## Salmo salar LOC106564885 Beta-2-glycoprotein 1

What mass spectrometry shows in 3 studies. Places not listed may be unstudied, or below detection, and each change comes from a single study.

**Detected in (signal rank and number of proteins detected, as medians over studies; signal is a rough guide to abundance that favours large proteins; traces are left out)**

- blood serum; rank 100 of 440 (1 study)
- blood plasma; rank 170 of 370 (1 study)
- medulla oblongata; rank 3100 of 9100 (1 study)
- pituitary gland; rank 4600 of 9400 (1 study)